Neurospora crassa S-adenosyl-L-methionine-dependent methyltransferase (NCU04907) [Q7S3W0]

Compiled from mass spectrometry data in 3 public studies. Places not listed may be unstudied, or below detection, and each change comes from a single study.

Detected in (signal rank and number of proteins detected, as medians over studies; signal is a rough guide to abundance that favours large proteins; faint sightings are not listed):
• cultured cells; #1200 of 3200 (2 studies, 820 to 1500)
• conidia; #1300 of 3600 (1 study)
• mycelium; #1600 of 3600 (1 study)